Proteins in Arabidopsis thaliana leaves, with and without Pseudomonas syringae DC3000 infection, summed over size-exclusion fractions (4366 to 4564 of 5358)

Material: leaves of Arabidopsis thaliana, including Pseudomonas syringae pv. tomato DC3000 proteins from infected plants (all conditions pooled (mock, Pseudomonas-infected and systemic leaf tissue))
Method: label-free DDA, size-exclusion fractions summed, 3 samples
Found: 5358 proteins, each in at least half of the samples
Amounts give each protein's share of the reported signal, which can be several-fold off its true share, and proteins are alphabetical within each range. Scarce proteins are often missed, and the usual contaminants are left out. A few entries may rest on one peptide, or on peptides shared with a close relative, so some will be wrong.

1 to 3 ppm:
{"Gene": "AAP19-1", "Protein": "AP-1 complex subunit sigma-1", "Matched species": "Arabidopsis thaliana"}
{"Gene": "ACP2", "Protein": "Acyl carrier protein 2, chloroplastic", "Matched species": "Arabidopsis thaliana"}
{"Gene": "ADPG2", "Protein": "Polygalacturonase ADPG2", "Matched species": "Arabidopsis thaliana"}
{"Gene": "AFPH2", "Protein": "AFP homolog 2", "Matched species": "Arabidopsis thaliana"}
{"Gene": "AHA2", "Protein": "ATPase 2, plasma membrane-type", "Matched species": "Arabidopsis thaliana"}
{"Gene": "AKINBETA1", "Protein": "5'-AMP-activated protein kinase beta-2 subunit protein", "Matched species": "Arabidopsis thaliana"}
{"Gene": "AL2", "Protein": "PHD finger protein ALFIN-LIKE 2", "Matched species": "Arabidopsis thaliana"}
{"Gene": "ALPHA-ADR", "Protein": "AP-2 complex subunit alpha-1", "Matched species": "Arabidopsis thaliana"}
{"Gene": "ANNAT4", "Protein": "Annexin 4", "Matched species": "Arabidopsis thaliana"}
{"Gene": "AOC2", "Protein": "Allene oxide cyclase 2, chloroplastic", "Matched species": "Arabidopsis thaliana"}
{"Gene": "AOP1", "Protein": "Probable 2-oxoglutarate-dependent dioxygenase AOP1", "Matched species": "Arabidopsis thaliana"}
{"Gene": "apeB", "Protein": "Probable M18 family aminopeptidase 2", "Matched species": "Pseudomonas syringae"}
{"Gene": "APUM24", "Protein": "Pumilio homolog 24", "Matched species": "Arabidopsis thaliana"}
{"Gene": "ARF2-A", "Protein": "ADP-ribosylation factor 2-A", "Matched species": "Arabidopsis thaliana"}
{"Gene": "At1g02335", "Protein": "Germin-like protein subfamily 2 member 2", "Matched species": "Arabidopsis thaliana"}
{"Gene": "At1g06060", "Protein": "LisH and RanBPM domains containing protein", "Matched species": "Arabidopsis thaliana"}
{"Gene": "At1g06510", "Protein": "Forkhead-associated domain protein", "Matched species": "Arabidopsis thaliana"}
{"Gene": "At1g08940", "Protein": "Phosphoglycerate mutase-like protein AT74H", "Matched species": "Arabidopsis thaliana"}
{"Gene": "At1g09870", "Protein": "Multiple inositol polyphosphate phosphatase 1", "Matched species": "Arabidopsis thaliana"}
{"Gene": "At1g19000", "Protein": "AT1G19000 protein", "Matched species": "Arabidopsis thaliana"}
{"Gene": "At1g28670", "Protein": "GDSL esterase/lipase At1g28670", "Matched species": "Arabidopsis thaliana"}
{"Gene": "At1g31550", "Protein": "GDSL esterase/lipase At1g31550", "Matched species": "Arabidopsis thaliana"}
{"Gene": "At1g33680", "Protein": "KH domain-containing protein", "Matched species": "Arabidopsis thaliana"}
{"Gene": "At1g47820", "Protein": "T2E6.7", "Matched species": "Arabidopsis thaliana"}
{"Gene": "At1g65560", "Protein": "Zinc-binding dehydrogenase family protein", "Matched species": "Arabidopsis thaliana"}
{"Gene": "At1g67660", "Protein": "Restriction endonuclease, type II-like superfamily protein", "Matched species": "Arabidopsis thaliana"}
{"Gene": "At1g75210", "Protein": "HAD-superfamily hydrolase, subfamily IG, 5'-nucleotidase", "Matched species": "Arabidopsis thaliana"}
{"Gene": "At1g75680", "Protein": "Endoglucanase 10", "Matched species": "Arabidopsis thaliana"}
{"Gene": "At1g78150", "Protein": "AT1G78150 protein", "Matched species": "Arabidopsis thaliana"}
{"Gene": "At2g03640", "Protein": "At2g03640", "Matched species": "Arabidopsis thaliana"}
{"Gene": "At2g15320", "Protein": "Leucine-rich repeat (LRR) family protein", "Matched species": "Arabidopsis thaliana"}
{"Gene": "At2g16710", "Protein": "Iron-sulfur cluster biosynthesis family protein", "Matched species": "Arabidopsis thaliana"}
{"Gene": "At2g18630", "Protein": "UPF0496 protein At2g18630", "Matched species": "Arabidopsis thaliana"}
{"Gene": "At2g20280", "Protein": "Zinc finger CCCH domain-containing protein 21", "Matched species": "Arabidopsis thaliana"}
{"Gene": "At2g21860", "Protein": "At2g21860/F7D8.18", "Matched species": "Arabidopsis thaliana"}
{"Gene": "At2g25605", "Protein": "At2g25605", "Matched species": "Arabidopsis thaliana"}
{"Gene": "At3g09480", "Protein": "Histone H2B.5", "Matched species": "Arabidopsis thaliana"}
{"Gene": "At3g17365", "Protein": "S-adenosyl-L-methionine-dependent methyltransferases superfamily protein", "Matched species": "Arabidopsis thaliana"}
{"Gene": "At3g17800", "Protein": "UV-B-induced protein At3g17800, chloroplastic", "Matched species": "Arabidopsis thaliana"}
{"Gene": "At3g29010", "Protein": "Biotin/lipoate A/B protein ligase family", "Matched species": "Arabidopsis thaliana"}
{"Gene": "At4g00755", "Protein": "F-box protein At4g00755", "Matched species": "Arabidopsis thaliana"}
{"Gene": "At4g08280", "Protein": "Glutaredoxin-like protein", "Matched species": "Arabidopsis thaliana"}
{"Gene": "At4g19510", "Protein": "Disease resistance protein (TIR-NBS-LRR class)", "Matched species": "Arabidopsis thaliana"}
{"Gene": "At4g22300", "Protein": "Probable carboxylesterase SOBER1-like", "Matched species": "Arabidopsis thaliana"}
{"Gene": "At4g23500", "Protein": "Pectin lyase-like superfamily protein", "Matched species": "Arabidopsis thaliana"}
{"Gene": "At4g24860", "Protein": "P-loop containing nucleoside triphosphate hydrolases superfamily protein", "Matched species": "Arabidopsis thaliana"}
{"Gene": "At4g25300", "Protein": "2-oxoglutarate (2OG) and Fe(II)-dependent oxygenase superfamily protein", "Matched species": "Arabidopsis thaliana"}
{"Gene": "At4g25770", "Protein": "Alpha/beta-Hydrolases superfamily protein", "Matched species": "Arabidopsis thaliana"}
{"Gene": "At4g31570", "Protein": "Nucleoporin", "Matched species": "Arabidopsis thaliana"}
{"Gene": "At4g38260", "Protein": "Transport/golgi organization-like protein (DUF833)", "Matched species": "Arabidopsis thaliana"}
{"Gene": "At5g01390", "Protein": "DNAJ heat shock family protein", "Matched species": "Arabidopsis thaliana"}
{"Gene": "At5g09390", "Protein": "CD2-binding protein-like protein", "Matched species": "Arabidopsis thaliana"}
{"Gene": "At5g11770", "Protein": "NADH dehydrogenase [ubiquinone] iron-sulfur protein 7, mitochondrial", "Matched species": "Arabidopsis thaliana"}
{"Gene": "At5g12190", "Protein": "Splicing factor 3B subunit 6-like protein", "Matched species": "Arabidopsis thaliana"}
{"Gene": "At5g44450", "Protein": "Alpha N-terminal protein methyltransferase 1", "Matched species": "Arabidopsis thaliana"}
{"Gene": "At5g45920", "Protein": "GDSL esterase/lipase At5g45920", "Matched species": "Arabidopsis thaliana"}
{"Gene": "At5g53970", "Protein": "Probable aminotransferase TAT2", "Matched species": "Arabidopsis thaliana"}
{"Gene": "At5g67220", "Protein": "tRNA-dihydrouridine(16/17) synthase [NAD(P)(+)]", "Matched species": "Arabidopsis thaliana"}
{"Gene": "ATBET5", "Protein": "Trafficking protein particle complex subunit", "Matched species": "Arabidopsis thaliana"}
{"Gene": "ATG8G", "Protein": "Autophagy-related protein 8g", "Matched species": "Arabidopsis thaliana"}
{"Gene": "AUXILIN-LIKE1", "Protein": "Chaperone DnaJ-domain superfamily protein", "Matched species": "Arabidopsis thaliana"}
{"Gene": "AVP1", "Protein": "Pyrophosphate-energized vacuolar membrane proton pump 1", "Matched species": "Arabidopsis thaliana"}
{"Gene": "BCCP2", "Protein": "Biotin carboxyl carrier protein of acetyl-CoA carboxylase 2, chloroplastic", "Matched species": "Arabidopsis thaliana"}
{"Gene": "BGAL5", "Protein": "Beta-galactosidase 5", "Matched species": "Arabidopsis thaliana"}
{"Gene": "BGLU10", "Protein": "Beta-glucosidase 10", "Matched species": "Arabidopsis thaliana"}
{"Gene": "BXL2", "Protein": "Probable beta-D-xylosidase 2", "Matched species": "Arabidopsis thaliana"}
{"Gene": "CDC25", "Protein": "Rhodanese/Cell cycle control phosphatase superfamily protein", "Matched species": "Arabidopsis thaliana"}
{"Gene": "CPK1", "Protein": "Calcium-dependent protein kinase 1", "Matched species": "Arabidopsis thaliana"}
{"Gene": "CRK26", "Protein": "Cysteine-rich receptor-like protein kinase 26", "Matched species": "Arabidopsis thaliana"}
{"Gene": "CRP1", "Protein": "Pentatricopeptide repeat-containing protein At5g42310, chloroplastic", "Matched species": "Arabidopsis thaliana"}
{"Gene": "CYP18-1", "Protein": "Peptidyl-prolyl cis-trans isomerase CYP18-1", "Matched species": "Arabidopsis thaliana"}
{"Gene": "dehII", "Protein": "Haloacid dehalogenase, type II", "Matched species": "Pseudomonas syringae"}
{"Gene": "DHFR-TS2", "Protein": "Bifunctional dihydrofolate reductase-thymidylate synthase", "Matched species": "Arabidopsis thaliana"}
{"Gene": "DRT100", "Protein": "DNA damage-repair/toleration protein DRT100", "Matched species": "Arabidopsis thaliana"}
{"Gene": "DUT", "Protein": "Deoxyuridine 5'-triphosphate nucleotidohydrolase", "Matched species": "Arabidopsis thaliana"}
{"Gene": "EBS", "Protein": "Chromatin remodeling protein EBS", "Matched species": "Arabidopsis thaliana"}
{"Gene": "EIF5B1", "Protein": "Eukaryotic translation initiation factor 5B", "Matched species": "Arabidopsis thaliana"}
{"Gene": "ELP1", "Protein": "Elongator complex protein 1", "Matched species": "Arabidopsis thaliana"}
{"Gene": "ENDO4", "Protein": "Endonuclease 4", "Matched species": "Arabidopsis thaliana"}
{"Gene": "ENODL9", "Protein": "Early nodulin-like protein 9", "Matched species": "Arabidopsis thaliana"}
{"Gene": "EREL1", "Protein": "PX domain-containing protein EREL1", "Matched species": "Arabidopsis thaliana"}
{"Gene": "EYA", "Protein": "Protein phosphatase EYA", "Matched species": "Arabidopsis thaliana"}
{"Gene": "F21F14.170", "Protein": "AT3g62000/F21F14_170", "Matched species": "Arabidopsis thaliana"}
{"Gene": "F3H", "Protein": "Naringenin,2-oxoglutarate 3-dioxygenase", "Matched species": "Arabidopsis thaliana"}
{"Gene": "F8M12.2", "Protein": "F8M12.2 protein", "Matched species": "Arabidopsis thaliana"}
{"Gene": "F9D12.8", "Protein": "F9D12.8 protein", "Matched species": "Arabidopsis thaliana"}
{"Gene": "FGT1", "Protein": "Protein FORGETTER 1", "Matched species": "Arabidopsis thaliana"}
{"Gene": "FKBP19", "Protein": "Peptidyl-prolyl cis-trans isomerase FKBP19, chloroplastic", "Matched species": "Arabidopsis thaliana"}
{"Gene": "FLOT1", "Protein": "Flotillin-like protein 1", "Matched species": "Arabidopsis thaliana"}
{"Gene": "FOX1", "Protein": "Berberine bridge enzyme-like 3", "Matched species": "Arabidopsis thaliana"}
{"Gene": "GATC", "Protein": "Glutamyl-tRNA(Gln) amidotransferase subunit C, chloroplastic/mitochondrial", "Matched species": "Arabidopsis thaliana"}
{"Gene": "GCD1", "Protein": "Small ribosomal subunit protein mS75", "Matched species": "Arabidopsis thaliana"}
{"Gene": "gcvP", "Protein": "Glycine dehydrogenase (decarboxylating)", "Matched species": "Pseudomonas syringae"}
{"Gene": "GLP10", "Protein": "Germin-like protein", "Matched species": "Arabidopsis thaliana"}
{"Gene": "glyQ", "Protein": "Glycine--tRNA ligase alpha subunit", "Matched species": "Pseudomonas syringae"}
{"Gene": "gor-1", "Protein": "Glutathione reductase", "Matched species": "Pseudomonas syringae"}
{"Gene": "GSTF11", "Protein": "Glutathione S-transferase F11", "Matched species": "Arabidopsis thaliana"}
{"Gene": "gyrB", "Protein": "DNA gyrase subunit B", "Matched species": "Pseudomonas syringae"}
{"Gene": "hfq", "Protein": "RNA-binding protein Hfq", "Matched species": "Pseudomonas syringae"}
{"Gene": "KHZ2", "Protein": "KH domain-containing protein / zinc finger (CCCH type) family protein", "Matched species": "Arabidopsis thaliana"}
{"Gene": "LCD", "Protein": "L-cysteine desulfhydrase", "Matched species": "Arabidopsis thaliana"}
{"Gene": "LDIP", "Protein": "Voltage-dependent L-type calcium channel subunit", "Matched species": "Arabidopsis thaliana"}
{"Gene": "LHCA3", "Protein": "Photosystem I chlorophyll a/b-binding protein 3-1, chloroplastic", "Matched species": "Arabidopsis thaliana"}
{"Gene": "LHCB2.1", "Protein": "Chlorophyll a-b binding protein 2.1, chloroplastic", "Matched species": "Arabidopsis thaliana"}
{"Gene": "LTP2", "Protein": "Non-specific lipid-transfer protein 2", "Matched species": "Arabidopsis thaliana"}
{"Gene": "LTP3", "Protein": "Non-specific lipid-transfer protein 3", "Matched species": "Arabidopsis thaliana"}
{"Gene": "LTPG1", "Protein": "Non-specific lipid transfer protein GPI-anchored 1", "Matched species": "Arabidopsis thaliana"}
{"Gene": "MAG5", "Protein": "Protein transport protein SEC16A homolog", "Matched species": "Arabidopsis thaliana"}
{"Gene": "map-2", "Protein": "Methionine aminopeptidase", "Matched species": "Pseudomonas syringae"}
{"Gene": "MBD2.2", "Protein": "HXXXD-type acyl-transferase family protein", "Matched species": "Arabidopsis thaliana"}
{"Gene": "MED14", "Protein": "Mediator of RNA polymerase II transcription subunit 14", "Matched species": "Arabidopsis thaliana"}
{"Gene": "MED18", "Protein": "Mediator of RNA polymerase II transcription subunit 18", "Matched species": "Arabidopsis thaliana"}
{"Gene": "MLBP1", "Protein": "Polyketide cyclase / dehydrase and lipid transport protein", "Matched species": "Arabidopsis thaliana"}
{"Gene": "MNC17.5", "Protein": "Elongin-C", "Matched species": "Arabidopsis thaliana"}
{"Gene": "MORF1", "Protein": "Multiple organellar RNA editing factor 1, mitochondrial", "Matched species": "Arabidopsis thaliana"}
{"Gene": "MPK8", "Protein": "Mitogen-activated protein kinase 8", "Matched species": "Arabidopsis thaliana"}
{"Gene": "mpl", "Protein": "UDP-N-acetylmuramate--L-alanyl-gamma-D-glutamyl-meso-2,6-diaminoheptandioate ligase", "Matched species": "Pseudomonas syringae"}
{"Gene": "MPL12.1", "Protein": "At5g46230", "Matched species": "Arabidopsis thaliana"}
{"Gene": "MRH10.13", "Protein": "HAD superfamily, subfamily IIIB acid phosphatase", "Matched species": "Arabidopsis thaliana"}
{"Gene": "MTACP1", "Protein": "Acyl carrier protein 1, mitochondrial", "Matched species": "Arabidopsis thaliana"}
{"Gene": "MUD21.5", "Protein": "Ran-binding protein in the microtubule-organising centre protein", "Matched species": "Arabidopsis thaliana"}
{"Gene": "murF", "Protein": "UDP-N-acetylmuramoyl-tripeptide--D-alanyl-D-alanine ligase", "Matched species": "Pseudomonas syringae"}
{"Gene": "NAD9", "Protein": "NADH dehydrogenase [ubiquinone] iron-sulfur protein 3", "Matched species": "Arabidopsis thaliana"}
{"Gene": "NFYB3", "Protein": "Nuclear transcription factor Y subunit B-3", "Matched species": "Arabidopsis thaliana"}
{"Gene": "NRPB7", "Protein": "DNA-directed RNA polymerase II subunit 7", "Matched species": "Arabidopsis thaliana"}
{"Gene": "nusB", "Protein": "Transcription antitermination protein NusB", "Matched species": "Pseudomonas syringae"}
{"Gene": "OPR2", "Protein": "12-oxophytodienoate reductase 2", "Matched species": "Arabidopsis thaliana"}
{"Gene": "OSM34", "Protein": "Osmotin-like protein OSM34", "Matched species": "Arabidopsis thaliana"}
{"Gene": "PAE9", "Protein": "Pectin acetylesterase 9", "Matched species": "Arabidopsis thaliana"}
{"Gene": "PEL1", "Protein": "Protein PELOTA 1", "Matched species": "Arabidopsis thaliana"}
{"Gene": "PER62", "Protein": "Peroxidase 62", "Matched species": "Arabidopsis thaliana"}
{"Gene": "PFD1", "Protein": "PREFOLDIN 1", "Matched species": "Arabidopsis thaliana"}
{"Gene": "phhA", "Protein": "Phenylalanine-4-hydroxylase", "Matched species": "Pseudomonas syringae"}
{"Gene": "PIMT2", "Protein": "Protein-L-isoaspartate O-methyltransferase", "Matched species": "Arabidopsis thaliana"}
{"Gene": "PIP1-1", "Protein": "Aquaporin PIP1-1", "Matched species": "Arabidopsis thaliana"}
{"Gene": "PIP2-7", "Protein": "Aquaporin PIP2-7", "Matched species": "Arabidopsis thaliana"}
{"Gene": "PLDALPHA2", "Protein": "Phospholipase D alpha 2", "Matched species": "Arabidopsis thaliana"}
{"Gene": "PME1", "Protein": "Pectin methylesterase inhibitor 1", "Matched species": "Arabidopsis thaliana"}
{"Gene": "PMEI10", "Protein": "Pectinesterase inhibitor 10", "Matched species": "Arabidopsis thaliana"}
{"Gene": "PMEI7", "Protein": "Pectinesterase inhibitor 7", "Matched species": "Arabidopsis thaliana"}
{"Gene": "PNP2", "Protein": "Polyribonucleotide nucleotidyltransferase 2, mitochondrial", "Matched species": "Arabidopsis thaliana"}
{"Gene": "PP2A2", "Protein": "Serine/threonine-protein phosphatase PP2A-2 catalytic subunit", "Matched species": "Arabidopsis thaliana"}
{"Gene": "PP2A5", "Protein": "Serine/threonine-protein phosphatase PP2A-5 catalytic subunit", "Matched species": "Arabidopsis thaliana"}
{"Gene": "ppk", "Protein": "Polyphosphate kinase", "Matched species": "Pseudomonas syringae"}
{"Gene": "PRN2", "Protein": "Pirin-like protein 2", "Matched species": "Arabidopsis thaliana"}
{"Gene": "psaA", "Protein": "Photosystem I P700 chlorophyll a apoprotein A1", "Matched species": "Arabidopsis thaliana"}
{"Gene": "psbC", "Protein": "Photosystem II CP43 reaction center protein", "Matched species": "Arabidopsis thaliana"}
{"Gene": "PSBR", "Protein": "Photosystem II 10 kDa polypeptide, chloroplastic", "Matched species": "Arabidopsis thaliana"}
{"Gene": "PSPTO_0249", "Protein": "Peptide ABC transporter, periplasmic peptide-binding protein", "Matched species": "Pseudomonas syringae"}
{"Gene": "PSPTO_0395", "Protein": "DUF5943 domain-containing protein", "Matched species": "Pseudomonas syringae"}
{"Gene": "PSPTO_0448", "Protein": "Glutathione S-transferase, putative", "Matched species": "Pseudomonas syringae"}
{"Gene": "PSPTO_1179", "Protein": "HopJ1 protein", "Matched species": "Pseudomonas syringae"}
{"Gene": "PSPTO_1443", "Protein": "Oxaloacetate decarboxylase", "Matched species": "Pseudomonas syringae"}
{"Gene": "PSPTO_1451", "Protein": "Glycosyl hydrolase-like 10 domain-containing protein", "Matched species": "Pseudomonas syringae"}
{"Gene": "PSPTO_1909", "Protein": "Pyrimidine/purine nucleotide 5'-monophosphate nucleosidase", "Matched species": "Pseudomonas syringae"}
{"Gene": "PSPTO_1923", "Protein": "Pilus assembly protein PilZ", "Matched species": "Pseudomonas syringae"}
{"Gene": "PSPTO_2761", "Protein": "Maltokinase", "Matched species": "Pseudomonas syringae"}
{"Gene": "PSPTO_3498", "Protein": "IolB protein", "Matched species": "Pseudomonas syringae"}
{"Gene": "PSPTO_3783", "Protein": "DUF2491 family protein", "Matched species": "Pseudomonas syringae"}
{"Gene": "PSPTO_4444", "Protein": "Toluene tolerance protein, putative", "Matched species": "Pseudomonas syringae"}
{"Gene": "PSPTO_4651", "Protein": "Oxidoreductase, molybdopterin-binding subunit", "Matched species": "Pseudomonas syringae"}
{"Gene": "PSPTO_5433", "Protein": "Type VI secretion system contractile sheath small subunit", "Matched species": "Pseudomonas syringae"}
{"Gene": "PUMPKIN", "Protein": "Uridylate kinase PUMPKIN, chloroplastic", "Matched species": "Arabidopsis thaliana"}
{"Gene": "PURU1", "Protein": "Formyltetrahydrofolate deformylase 1, mitochondrial", "Matched species": "Arabidopsis thaliana"}
{"Gene": "RANGAP1", "Protein": "RAN GTPase-activating protein 1", "Matched species": "Arabidopsis thaliana"}
{"Gene": "RD19C", "Protein": "Probable cysteine protease RD19C", "Matched species": "Arabidopsis thaliana"}
{"Gene": "RGLG2", "Protein": "E3 ubiquitin-protein ligase RGLG2", "Matched species": "Arabidopsis thaliana"}
{"Gene": "RGLG5", "Protein": "RING-type E3 ubiquitin transferase", "Matched species": "Arabidopsis thaliana"}
{"Gene": "RH53", "Protein": "DEAD-box ATP-dependent RNA helicase 53, mitochondrial", "Matched species": "Arabidopsis thaliana"}
{"Gene": "rlmJ", "Protein": "Ribosomal RNA large subunit methyltransferase J", "Matched species": "Pseudomonas syringae"}
{"Gene": "RNR2A", "Protein": "Ribonucleoside-diphosphate reductase small chain A", "Matched species": "Arabidopsis thaliana"}
{"Gene": "RPL31A", "Protein": "Large ribosomal subunit protein eL31z", "Matched species": "Arabidopsis thaliana"}
{"Gene": "RPL36A", "Protein": "Large ribosomal subunit protein eL36z", "Matched species": "Arabidopsis thaliana"}
{"Gene": "RPL9D", "Protein": "Large ribosomal subunit protein uL6x", "Matched species": "Arabidopsis thaliana"}
{"Gene": "rpmC", "Protein": "Large ribosomal subunit protein uL29", "Matched species": "Pseudomonas syringae"}
{"Gene": "rpoA", "Protein": "DNA-directed RNA polymerase subunit alpha", "Matched species": "Arabidopsis thaliana"}
{"Gene": "RPP2A", "Protein": "Disease resistance protein RPP2A", "Matched species": "Arabidopsis thaliana"}
{"Gene": "RRP4", "Protein": "Exosome complex component RRP4 homolog", "Matched species": "Arabidopsis thaliana"}
{"Gene": "SBT3.3", "Protein": "Subtilisin-like protease SBT3.3", "Matched species": "Arabidopsis thaliana"}
{"Gene": "SCYL2B", "Protein": "SCY1-like protein 2 B", "Matched species": "Arabidopsis thaliana"}
{"Gene": "SEC3A", "Protein": "Exocyst complex component SEC3A", "Matched species": "Arabidopsis thaliana"}
{"Gene": "sixA", "Protein": "Phosphohistidine phosphatase SixA", "Matched species": "Pseudomonas syringae"}
{"Gene": "STR4", "Protein": "Rhodanese-like domain-containing protein 4, chloroplastic", "Matched species": "Arabidopsis thaliana"}
{"Gene": "SWEETIE", "Protein": "Protein SWEETIE", "Matched species": "Arabidopsis thaliana"}
{"Gene": "T1G12.2", "Protein": "Metal-dependent protein hydrolase", "Matched species": "Arabidopsis thaliana"}
{"Gene": "T32M21_200", "Protein": "AT5g04600/T32M21_200", "Matched species": "Arabidopsis thaliana"}
{"Gene": "TBL41", "Protein": "Protein trichome birefringence-like 41", "Matched species": "Arabidopsis thaliana"}
{"Gene": "terA", "Protein": "Tellurium resistance protein TerA", "Matched species": "Pseudomonas syringae"}
{"Gene": "THO7B", "Protein": "THO complex subunit 7B", "Matched species": "Arabidopsis thaliana"}
{"Gene": "thrC", "Protein": "Threonine synthase", "Matched species": "Pseudomonas syringae"}
{"Gene": "TRE1", "Protein": "Trehalase", "Matched species": "Arabidopsis thaliana"}
{"Gene": "TRZ3", "Protein": "tRNase Z TRZ3, mitochondrial", "Matched species": "Arabidopsis thaliana"}
{"Gene": "UBP24", "Protein": "Ubiquitin carboxyl-terminal hydrolase 24", "Matched species": "Arabidopsis thaliana"}
{"Gene": "UGD1", "Protein": "UDP-glucose 6-dehydrogenase 1", "Matched species": "Arabidopsis thaliana"}
{"Gene": "UGT71B2", "Protein": "UDP-glycosyltransferase 71B2", "Matched species": "Arabidopsis thaliana"}
{"Gene": "UPL2", "Protein": "E3 ubiquitin-protein ligase UPL2", "Matched species": "Arabidopsis thaliana"}
{"Gene": "VIP2", "Protein": "Probable NOT transcription complex subunit VIP2", "Matched species": "Arabidopsis thaliana"}
{"Gene": "VPS3", "Protein": "Vacuolar sorting protein 3", "Matched species": "Arabidopsis thaliana"}
{"Gene": "WRKY1", "Protein": "WRKY transcription factor 1", "Matched species": "Arabidopsis thaliana"}